# C1s1, Complement C1s-1 subcomponent, Mus musculus

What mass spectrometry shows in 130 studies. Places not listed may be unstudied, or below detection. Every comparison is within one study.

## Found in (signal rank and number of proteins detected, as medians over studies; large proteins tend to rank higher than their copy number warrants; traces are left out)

  ascites | #120 of 1500 (2 studies, 87 to 140)
  synovial fluid | #140 of 2000 (1 study)
  lung fibroblasts | #320 of 7100 (1 study)
  blood plasma | #130 of 460 (17 studies, middle half 110 to 150)
  blood serum | #110 of 310 (6 studies, 36 to 150)
  afferent mesenteric lymph | #120 of 330 (1 study)
  efferent mesenteric lymph | #160 of 350 (1 study)
  blood plasma (Mus musculus with Candida albicans) | #230 of 450 (1 study)
  cerebrospinal fluid | #580 of 1900 (4 studies, 380 to 780)
  amniotic fluid | #330 of 530 (1 study)
  bronchoalveolar lavage fluid | #900 of 1900 (2 studies, 400 to 1400)
  urine | #810 of 1300 (2 studies, 420 to 1200)
  subcutaneous white adipose tissue | #1900 of 6100 (3 studies, 1700 to 2200)
  reprogrammed hepatocytes | #1600 of 3800 (1 study)
  Y1 cells | #1600 of 3400 (1 study)
  subcutaneous adipose tissue | #2200 of 6200 (2 studies, 1400 to 3000)
  gonadal adipose tissue | #2300 of 6400 (1 study)
  visceral adipose tissue | #2300 of 6300 (2 studies, 2000 to 2700)
  epididymal white adipose tissue | #2200 of 5500 (4 studies, 2100 to 2600)
  hepatoma cells | #3400 of 8600 (1 study)
  diaphragm | #3200 of 6100 (1 study)
  tendon | #2500 of 3600 (1 study)
  liver | #3200 of 5800 (39 studies, middle half 2500 to 3600)
  mammary xenograft tumor (Homo sapiens with Mus musculus) | #3700 of 8100 (1 study)
  heart left ventricle | #3100 of 5100 (1 study)
  heart | #3300 of 5900 (3 studies, 3200 to 3900)
  quadriceps muscle | #2800 of 4000 (1 study)
  hepatocytes | #3800 of 7100 (2 studies, 3200 to 4400)
  adipose tissue | #3700 of 6500 (1 study)
  right atrium | #3400 of 5500 (1 study)
  glomerulus | #3700 of 6200 (2 studies, 2300 to 5200)
  brown adipose tissue | #3700 of 6000 (4 studies, 2700 to 3900)
  lung | #4200 of 7400 (6 studies, 3700 to 4500)
  left atrium | #3700 of 5500 (1 study)
  neuroblastoma tumor | #4500 of 8200 (2 studies, 3400 to 5700)
  thoracic aorta | #4600 of 7900 (1 study)
  Hepa 1-6 cells | #4600 of 7800 (1 study)
  spleen | #4800 of 8300 (3 studies, 3800 to 5500)
  colon | #5000 of 8800 (3 studies, 4800 to 5900)
  colon epithelial cells | #4900 of 7700 (1 study)
  kidney | #5500 of 9200 (2 studies, 5300 to 5700)
  pancreas | #5500 of 7900 (1 study)
  glomeruli | #6200 of 9700 (1 study)
  kidney glomerulus | #6000 of 8800 (1 study)

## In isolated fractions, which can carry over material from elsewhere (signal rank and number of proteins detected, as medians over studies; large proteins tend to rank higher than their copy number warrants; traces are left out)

  reprogrammed hepatocytes, culture medium | #18 of 1700 (1 study)
  3T3-J2 fibroblasts, culture medium | #97 of 1100 (1 study)
  8661 pancreatic cancer cells, culture medium | #190 of 2600 (1 study)
  blood serum, glycoprotein enrichment | #98 of 600 (1 study)
  Renca cells, extracellular vesicles | #140 of 840 (1 study)
  blood serum, depleted of abundant proteins | #160 of 740 (5 studies, 17 to 200)
  blood serum, VLDL | #180 of 960 (1 study)
  blood serum, HDL | #160 of 610 (1 study)
  primary hepatocytes, culture medium | #370 of 2900 (1 study)
  hepatocytes, culture medium | #340 of 1400 (1 study)
  gonadal white adipocytes, culture medium | #1300 of 6900 (1 study)

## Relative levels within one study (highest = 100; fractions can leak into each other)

  liver 100, kidney 55, brain 24
  subcutaneous white adipose tissue 100, gonadal adipose tissue 65, liver 35, skeletal muscle 34, down to bone marrow 15

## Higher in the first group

  high-fat diet vs regular chow diet, 6 months [aorta of Ldlr-deficient mice]: 7.5-fold (n=4)
  angiotensin II infusion vs no angiotensin II, in control mice [whole aorta of Srf-floxed mice treated with tamoxifen]: 2.6-fold (n=6)
  high-fat diet vs normal chow diet [interscapular brown adipose tissue of mice]: 1.6-fold (n=4)
  Zbed6 knockout vs wild type [C2C12 mouse myoblast cells]: 2.1-fold
  T-cadherin siRNA vs control siRNA [C2C12 mouse myotubes]: 2.3-fold (n=4)
  Fbn1 G234D/G234D homozygous mutant vs wild type [secretome of cultured mouse dermal fibroblasts]: 2-fold (n=3)
  nephrin immunization vs PBS control [isolated glomeruli from kidneys of mice]: 2.1-fold (n=6)
  TGFB1 vs untreated, in wild-type hepatocytes [conditioned medium (secretome) of cultured wild-type mouse hepatocytes]: 1.7-fold (n=4)
  anti-THSD7A IgG vs control IgG, in wild-type mice [isolated glomeruli of mice]: 1.7-fold (n=7)
  advanced NASH (fibrotic) vs normal [liver of mice]: 1.6-fold (n=8)
  cerulein-induced acute pancreatitis vs sham [pancreas of mice]: 2-fold (n=6)
  Pkp2 conditional knockout vs control [right ventricle of mice]: 1.6-fold (n=5)
  4 weeks vs 1 week of age [spleen of C57BL/6J mice]: 1.7-fold (n=10)
  proximal tubule megalin deletion vs Cre-negative control, before cardiac arrest and CPR [24 h urine collections from adult LRP2(fl/fl);apoE-Cre mice]: 8.9-fold (n=2)

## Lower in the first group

  malaria-associated ARDS at 7 days post-infection vs uninfected control [TCA/acetone-precipitated serum of adult male DBA/2 mice]: 1.5-fold (n=4)
  malaria-associated ARDS at 9 days post-infection vs uninfected control [TCA/acetone-precipitated serum of adult male DBA/2 mice]: 3.8-fold (n=4)
  1 µM angiotensin II vs control [small extracellular vesicles from mouse brain endothelial cells]: 2.9-fold (n=3)
  medium from Atg7 knockout adipocytes vs medium from wild type adipocytes, both on high-fat diet [medium conditioned for 24 h by gonadal white adipose tissue adipocytes from high-fat-diet-fed mice]: 3.2-fold (n=4)
  high-fat diet-induced obesity vs chow-fed control [inguinal white adipose tissue of adult male C57BL/6J mice]: 1.8-fold (n=5)
  liver-specific Lonp1 knockout vs wild type [liver of mice]: 2.6-fold (n=3)
  32 °C vs 37 °C, both in 350 mOsm/l medium [quiescent primary lung fibroblasts from mice, grown to confluence in culture]: 2.3-fold (n=2)
  BB94 vs DMSO [conditioned medium of cultured pancreatic cancer cells derived from KPCP mouse tumors]: 2.1-fold (n=3)
  24 h 2D culture of primary hepatocytes vs whole liver [primary hepatocytes isolated from liver of adult male C57BL/6NTac mice and 2D-cultured vs liver of adult male C57BL/6NTac mice]: 2.3-fold (n=8)
  cold (5 °C) vs thermoneutral (30 °C), 3 weeks [subcutaneous white adipose tissue of male C57BL/6J mice]: 1.6-fold (n=5)

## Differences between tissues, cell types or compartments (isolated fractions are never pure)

  liver vs brain [Mus musculus]: 4.2-fold higher (n=2)